Proteins of the renal medulla in domestic cats with and without chronic kidney disease [1-171 of 2407]

Renal medulla was dissected from domestic cats euthanized for unrelated reasons, including healthy animals and cats with early (IRIS stage 1–2) or late (stage 3–4) chronic kidney disease, and analysed by tandem-mass-tag LC-MS/MS. The medulla contains the loops of Henle, collecting ducts and vasa recta that concentrate the urine. Proteins are ranked by spectral counts with all cats combined.

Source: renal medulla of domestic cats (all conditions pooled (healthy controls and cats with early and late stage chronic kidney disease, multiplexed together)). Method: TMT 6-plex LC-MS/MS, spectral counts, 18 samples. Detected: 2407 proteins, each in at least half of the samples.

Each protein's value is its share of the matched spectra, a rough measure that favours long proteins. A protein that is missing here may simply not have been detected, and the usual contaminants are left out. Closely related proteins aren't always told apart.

{"gene": "ALB", "protein name": "Albumin", "amount (%)": 1.4}
{"gene": "FASN", "protein name": "Fatty acid synthase", "amount (%)": 1.2}
{"gene": "ACTB", "protein name": "Actin, cytoplasmic 1", "amount (%)": 0.6}
{"gene": "SPTAN1", "protein name": "Spectrin alpha, non-erythrocytic 1", "amount (%)": 0.59}
{"gene": "AHNAK", "protein name": "AHNAK nucleoprotein", "amount (%)": 0.58}
{"gene": "FLNA", "protein name": "Calponin-homology (CH) domain-containing protein", "amount (%)": 0.57}
{"gene": "MYH9", "protein name": "Myosin-9", "amount (%)": 0.57}
{"gene": "COL12A1", "protein name": "Collagen type XII alpha 1 chain", "amount (%)": 0.53}
{"gene": "TLN1", "protein name": "Talin 1", "amount (%)": 0.49}
{"gene": "TF", "protein name": "Serotransferrin", "amount (%)": 0.48}
{"gene": "SPTBN1", "protein name": "Spectrin beta chain", "amount (%)": 0.48}
{"gene": "ATP1A1", "protein name": "Sodium/potassium-transporting ATPase subunit alpha", "amount (%)": 0.46}
{"gene": "FLNB", "protein name": "Calponin-homology (CH) domain-containing protein", "amount (%)": 0.42}
{"gene": "ATP5F1B", "protein name": "ATP synthase subunit beta", "amount (%)": 0.42}
{"gene": "A0ABI7YC12", "protein name": "60 kDa heat shock protein, mitochondrial", "amount (%)": 0.38}
{"gene": "DYNC1H1", "protein name": "AAA+ ATPase domain-containing protein", "amount (%)": 0.38}
{"gene": "CLTC", "protein name": "Clathrin heavy chain", "amount (%)": 0.37}
{"gene": "APOA1", "protein name": "Apolipoprotein A-I", "amount (%)": 0.37}
{"gene": "ACTN4", "protein name": "Actinin alpha 4", "amount (%)": 0.34}
{"gene": "PYGM", "protein name": "Plectin", "amount (%)": 0.34}
{"gene": "GLNA1", "protein name": "Globin A1", "amount (%)": 0.33}
{"gene": "LRP2", "protein name": "EGF-like domain-containing protein", "amount (%)": 0.33}
{"gene": "A2M", "protein name": "Alpha-2-macroglobulin", "amount (%)": 0.32}
{"gene": "ACO2", "protein name": "Aconitate hydratase, mitochondrial", "amount (%)": 0.32}
{"gene": "C3", "protein name": "Complement C3", "amount (%)": 0.32}
{"gene": "HSP90AA1", "protein name": "Heat shock protein 90 alpha family class A member 1", "amount (%)": 0.3}
{"gene": "SCP2", "protein name": "Sterol carrier protein 2", "amount (%)": 0.3}
{"gene": "HADHA", "protein name": "enoyl-CoA hydratase", "amount (%)": 0.3}
{"gene": "ATP5F1A", "protein name": "ATP synthase subunit alpha", "amount (%)": 0.28}
{"gene": "GC", "protein name": "Vitamin D-binding protein", "amount (%)": 0.28}
{"gene": "E3UTY9", "protein name": "Haptoglobin", "amount (%)": 0.27}
{"gene": "COL6A3", "protein name": "Collagen type VI alpha 3 chain", "amount (%)": 0.27}
{"gene": "ITIH4", "protein name": "Inter-alpha-trypsin inhibitor heavy chain 4", "amount (%)": 0.26}
{"gene": "HBA", "protein name": "Hemoglobin subunit alpha", "amount (%)": 0.26}
{"gene": "HSPA8", "protein name": "Heat shock protein family A (Hsp70) member 8", "amount (%)": 0.26}
{"gene": "PC", "protein name": "pyruvate carboxylase", "amount (%)": 0.26}
{"gene": "A0ABI7YU38", "protein name": "C4a anaphylatoxin", "amount (%)": 0.25}
{"gene": "PZP", "protein name": "Pregnancy zone protein-like", "amount (%)": 0.25}
{"gene": "VIM", "protein name": "Vimentin", "amount (%)": 0.25}
{"gene": "ENO1", "protein name": "phosphopyruvate hydratase", "amount (%)": 0.24}
{"gene": "ACSL5", "protein name": "Long-chain-fatty-acid--CoA ligase", "amount (%)": 0.23}
{"gene": "PKM", "protein name": "Pyruvate kinase PKM", "amount (%)": 0.23}
{"gene": "ACO1", "protein name": "Iron-responsive element-binding protein 1", "amount (%)": 0.23}
{"gene": "TUBB4B", "protein name": "Tubulin beta chain", "amount (%)": 0.23}
{"gene": "SERPINA4", "protein name": "Serpin domain-containing protein", "amount (%)": 0.23}
{"gene": "PGK1", "protein name": "Phosphoglycerate kinase", "amount (%)": 0.23}
{"gene": "LDHB", "protein name": "L-lactate dehydrogenase", "amount (%)": 0.22}
{"gene": "IQGAP1", "protein name": "IQ motif containing GTPase activating protein 1", "amount (%)": 0.22}
{"gene": "NNT", "protein name": "proton-translocating NAD(P)(+) transhydrogenase", "amount (%)": 0.22}
{"gene": "HSPA5", "protein name": "78 kDa glucose-regulated protein", "amount (%)": 0.21}
{"gene": "ABAT", "protein name": "4-aminobutyrate aminotransferase, mitochondrial", "amount (%)": 0.21}
{"gene": "ACADVL", "protein name": "Very long-chain specific acyl-CoA dehydrogenase, mitochondrial", "amount (%)": 0.21}
{"gene": "HSP90B1", "protein name": "Histidine kinase/HSP90-like ATPase domain-containing protein", "amount (%)": 0.21}
{"gene": "ACAT1", "protein name": "Acetyl-CoA acetyltransferase, mitochondrial", "amount (%)": 0.21}
{"gene": "ACSL1", "protein name": "Long-chain-fatty-acid--CoA ligase", "amount (%)": 0.21}
{"gene": "HK1", "protein name": "hexokinase", "amount (%)": 0.21}
{"gene": "PLG", "protein name": "Plasminogen", "amount (%)": 0.2}
{"gene": "HSPA9", "protein name": "Stress-70 protein, mitochondrial", "amount (%)": 0.2}
{"gene": "MYH10", "protein name": "Myosin heavy chain 10", "amount (%)": 0.2}
{"gene": "ACSM1", "protein name": "medium-chain acyl-CoA ligase", "amount (%)": 0.19}
{"gene": "GAPDH", "protein name": "Glyceraldehyde-3-phosphate dehydrogenase", "amount (%)": 0.19}
{"gene": "MDH2", "protein name": "Malate dehydrogenase, mitochondrial", "amount (%)": 0.19}
{"gene": "LMNA", "protein name": "Lamin A/C", "amount (%)": 0.19}
{"gene": "TUBA1B", "protein name": "Tubulin alpha chain", "amount (%)": 0.19}
{"gene": "CNDP2", "protein name": "Cytosolic non-specific dipeptidase", "amount (%)": 0.19}
{"gene": "OXCT1", "protein name": "Succinyl-CoA:3-ketoacid-coenzyme A transferase", "amount (%)": 0.19}
{"gene": "CES-K1", "protein name": "Carboxylic ester hydrolase", "amount (%)": 0.19}
{"gene": "PDIA3", "protein name": "Protein disulfide-isomerase", "amount (%)": 0.19}
{"gene": "ACAA2", "protein name": "Acetyl-CoA acyltransferase 2", "amount (%)": 0.18}
{"gene": "ALDH6A1", "protein name": "methylmalonate-semialdehyde dehydrogenase (CoA acylating)", "amount (%)": 0.18}
{"gene": "TKT", "protein name": "Transketolase", "amount (%)": 0.18}
{"gene": "IVD", "protein name": "Isovaleryl-CoA dehydrogenase, mitochondrial", "amount (%)": 0.18}
{"gene": "CLU", "protein name": "Clusterin", "amount (%)": 0.18}
{"gene": "SLC25A4", "protein name": "ADP/ATP translocase", "amount (%)": 0.18}
{"gene": "ACTC1", "protein name": "Actin alpha cardiac muscle 1", "amount (%)": 0.18}
{"gene": "PCCA", "protein name": "Propionyl-CoA carboxylase alpha chain, mitochondrial", "amount (%)": 0.18}
{"gene": "TAGLN2", "protein name": "Transgelin", "amount (%)": 0.18}
{"gene": "ANXA6", "protein name": "Annexin", "amount (%)": 0.18}
{"gene": "APOA4", "protein name": "Apolipoprotein A-IV", "amount (%)": 0.18}
{"gene": "PCK2", "protein name": "phosphoenolpyruvate carboxykinase (GTP)", "amount (%)": 0.17}
{"gene": "A0ABI7X9J1", "protein name": "Enoyl-CoA hydratase, mitochondrial", "amount (%)": 0.17}
{"gene": "HADHB", "protein name": "Trifunctional enzyme subunit beta, mitochondrial", "amount (%)": 0.17}
{"gene": "VCP", "protein name": "Transitional endoplasmic reticulum ATPase", "amount (%)": 0.17}
{"gene": "ACACB", "protein name": "acetyl-CoA carboxylase", "amount (%)": 0.17}
{"gene": "LAP3", "protein name": "Cytosol aminopeptidase", "amount (%)": 0.17}
{"gene": "ANXA2", "protein name": "Annexin", "amount (%)": 0.17}
{"gene": "GSN", "protein name": "Gelsolin", "amount (%)": 0.17}
{"gene": "P4HB", "protein name": "Protein disulfide-isomerase", "amount (%)": 0.17}
{"gene": "ALDOB", "protein name": "Fructose-bisphosphate aldolase", "amount (%)": 0.17}
{"gene": "UBA1", "protein name": "Ubiquitin-like modifier-activating enzyme 1", "amount (%)": 0.17}
{"gene": "NOP53", "protein name": "Apolipoprotein E", "amount (%)": 0.17}
{"gene": "PDZK1", "protein name": "PDZ domain-containing protein", "amount (%)": 0.17}
{"gene": "ALDH2", "protein name": "Aldehyde dehydrogenase domain-containing protein", "amount (%)": 0.17}
{"gene": "ACOX3", "protein name": "Acyl-coenzyme A oxidase", "amount (%)": 0.17}
{"gene": "HSD17B4", "protein name": "Hydroxysteroid 17-beta dehydrogenase 4", "amount (%)": 0.17}
{"gene": "CFH", "protein name": "Sushi domain-containing protein", "amount (%)": 0.16}
{"gene": "NDUFS1", "protein name": "NADH-ubiquinone oxidoreductase 75 kDa subunit, mitochondrial", "amount (%)": 0.16}
{"gene": "USP5", "protein name": "Triosephosphate isomerase", "amount (%)": 0.16}
{"gene": "TPM1", "protein name": "Tropomyosin 1", "amount (%)": 0.16}
{"gene": "EEF1A1", "protein name": "Elongation factor 1-alpha 1", "amount (%)": 0.16}
{"gene": "EZR", "protein name": "FERM domain-containing protein", "amount (%)": 0.16}
{"gene": "FGG", "protein name": "Fibrinogen C-terminal domain-containing protein", "amount (%)": 0.16}
{"gene": "GDI2", "protein name": "Rab GDP dissociation inhibitor", "amount (%)": 0.16}
{"gene": "ALDH1L1", "protein name": "10-formyltetrahydrofolate dehydrogenase", "amount (%)": 0.16}
{"gene": "PSAP", "protein name": "Prosaposin", "amount (%)": 0.15}
{"gene": "IMMT", "protein name": "MICOS complex subunit MIC60", "amount (%)": 0.15}
{"gene": "GFUS", "protein name": "N-acyl-aliphatic-L-amino acid amidohydrolase", "amount (%)": 0.15}
{"gene": "FBP1", "protein name": "Fructose-1,6-bisphosphatase 1", "amount (%)": 0.15}
{"gene": "MYOF", "protein name": "C2 domain-containing protein", "amount (%)": 0.15}
{"gene": "ACACA", "protein name": "Acetyl-CoA carboxylase 1", "amount (%)": 0.15}
{"gene": "LOC105260573", "protein name": "Heat shock protein family A (Hsp70) member 1B", "amount (%)": 0.15}
{"gene": "MYH11", "protein name": "Myosin heavy chain 11", "amount (%)": 0.15}
{"gene": "CAND1", "protein name": "TATA-binding protein interacting (TIP20) domain-containing protein", "amount (%)": 0.15}
{"gene": "CCT5", "protein name": "T-complex protein 1 subunit epsilon", "amount (%)": 0.15}
{"gene": "SDHA", "protein name": "Succinate dehydrogenase [ubiquinone] flavoprotein subunit, mitochondrial", "amount (%)": 0.15}
{"gene": "CCT3", "protein name": "T-complex protein 1 subunit gamma", "amount (%)": 0.15}
{"gene": "ALDOA", "protein name": "Fructose-bisphosphate aldolase", "amount (%)": 0.15}
{"gene": "AHCY", "protein name": "S-adenosyl-L-homocysteine hydrolase NAD binding domain-containing protein", "amount (%)": 0.15}
{"gene": "TAGLN", "protein name": "Transgelin", "amount (%)": 0.15}
{"gene": "OGDH", "protein name": "2-oxoglutarate dehydrogenase complex component E1", "amount (%)": 0.15}
{"gene": "FH", "protein name": "Fumarate hydratase, mitochondrial", "amount (%)": 0.14}
{"gene": "ACSBG1", "protein name": "Long-chain-fatty-acid--CoA ligase ACSBG1", "amount (%)": 0.14}
{"gene": "FN1", "protein name": "Fibronectin", "amount (%)": 0.14}
{"gene": "ETFA", "protein name": "Electron transfer flavoprotein subunit alpha, mitochondrial", "amount (%)": 0.14}
{"gene": "GLUD1", "protein name": "Glutamate dehydrogenase 1, mitochondrial", "amount (%)": 0.14}
{"gene": "CAT", "protein name": "Catalase", "amount (%)": 0.14}
{"gene": "CTNNA1", "protein name": "Catenin alpha 1", "amount (%)": 0.14}
{"gene": "GPI", "protein name": "Glucose-6-phosphate isomerase", "amount (%)": 0.14}
{"gene": "ALDH4A1", "protein name": "Multifunctional fusion protein", "amount (%)": 0.14}
{"gene": "IDH2", "protein name": "Isocitrate dehydrogenase", "amount (%)": 0.14}
{"gene": "HADH", "protein name": "3-hydroxyacyl-CoA dehydrogenase", "amount (%)": 0.14}
{"gene": "DPYSL2", "protein name": "Dihydropyrimidinase-related protein 2", "amount (%)": 0.14}
{"gene": "PRDX6", "protein name": "Peroxiredoxin-6", "amount (%)": 0.14}
{"gene": "ACTN1", "protein name": "Actinin alpha 1", "amount (%)": 0.14}
{"gene": "PGM2", "protein name": "Phosphoglucomutase 2", "amount (%)": 0.14}
{"gene": "ORM1", "protein name": "Alpha-1-acid glycoprotein", "amount (%)": 0.14}
{"gene": "CALR", "protein name": "Calreticulin", "amount (%)": 0.14}
{"gene": "GOT1", "protein name": "Aspartate aminotransferase", "amount (%)": 0.14}
{"gene": "MTHFD1", "protein name": "C-1-tetrahydrofolate synthase, cytoplasmic", "amount (%)": 0.13}
{"gene": "LOC101091113", "protein name": "Sulfotransferase", "amount (%)": 0.13}
{"gene": "ACAD9", "protein name": "Acyl-CoA dehydrogenase family member 9", "amount (%)": 0.13}
{"gene": "UQCRC2", "protein name": "Ubiquinol-cytochrome c reductase core protein 2", "amount (%)": 0.13}
{"gene": "PPA1", "protein name": "inorganic diphosphatase", "amount (%)": 0.13}
{"gene": "WDR1", "protein name": "WD repeat domain 1", "amount (%)": 0.13}
{"gene": "SHMT2", "protein name": "Serine hydroxymethyltransferase", "amount (%)": 0.13}
{"gene": "THBS1", "protein name": "Thrombospondin 1", "amount (%)": 0.13}
{"gene": "TNS1", "protein name": "Tensin 1", "amount (%)": 0.13}
{"gene": "CCT8", "protein name": "T-complex protein 1 subunit theta", "amount (%)": 0.13}
{"gene": "O97640", "protein name": "Fibrinogen A-alpha chain", "amount (%)": 0.13}
{"gene": "MDH1", "protein name": "Malate dehydrogenase, cytoplasmic", "amount (%)": 0.13}
{"gene": "ALDH7A1", "protein name": "aldehyde dehydrogenase (NAD(+))", "amount (%)": 0.13}
{"gene": "CCT2", "protein name": "T-complex protein 1 subunit beta", "amount (%)": 0.13}
{"gene": "HNRNPU", "protein name": "Uncharacterized protein", "amount (%)": 0.13}
{"gene": "NCL", "protein name": "Nucleolin", "amount (%)": 0.13}
{"gene": "CA2", "protein name": "Carbonic anhydrase", "amount (%)": 0.13}
{"gene": "CCT6A", "protein name": "Chaperonin containing TCP1 subunit 6A", "amount (%)": 0.13}
{"gene": "AIFM1", "protein name": "Apoptosis inducing factor mitochondria associated 1", "amount (%)": 0.13}
{"gene": "DDX17", "protein name": "RNA helicase", "amount (%)": 0.12}
{"gene": "MSN", "protein name": "FERM domain-containing protein", "amount (%)": 0.12}
{"gene": "HSPG2", "protein name": "Heparan sulfate proteoglycan 2", "amount (%)": 0.12}
{"gene": "LRPPRC", "protein name": "PROP1-like PPR domain-containing protein", "amount (%)": 0.12}
{"gene": "AHSG", "protein name": "Alpha-2-HS-glycoprotein", "amount (%)": 0.12}
{"gene": "HSPA4", "protein name": "Heat shock 70 kDa protein 4", "amount (%)": 0.12}
{"gene": "HSDL2", "protein name": "Hydroxysteroid dehydrogenase-like protein 2", "amount (%)": 0.12}
{"gene": "ITIH2", "protein name": "Inter-alpha-trypsin inhibitor heavy chain 2", "amount (%)": 0.12}
{"gene": "A0ABI7Y3E9", "protein name": "Peptidyl-prolyl cis-trans isomerase", "amount (%)": 0.12}
{"gene": "CTH", "protein name": "Cystathionine gamma-lyase", "amount (%)": 0.12}
{"gene": "MANF", "protein name": "ADF-H domain-containing protein", "amount (%)": 0.12}
{"gene": "LCP1", "protein name": "Lymphocyte cytosolic protein 1", "amount (%)": 0.12}
{"gene": "A0A291NGS8", "protein name": "IgA constant region", "amount (%)": 0.12}
{"gene": "SERPINC1", "protein name": "Serpin family C member 1", "amount (%)": 0.12}

Plasma proteins are conspicuous, including albumin, transferrin, alpha-2-macroglobulin, haptoglobin, vitamin D-binding protein, inter-alpha-trypsin inhibitor and hemoglobin alpha, reflecting blood held in the tissue. Megalin (LRP2), a proximal-tubule receptor, ranks well above barttin (BSND), a chloride-channel subunit of the thick ascending limb that fits medullary origin. Megalin may reflect proximal straight tubules of the outer medulla or some cortical tissue in the dissections. Spectral counts inflate the ranks of long proteins such as spectrins, filamins and AHNAK.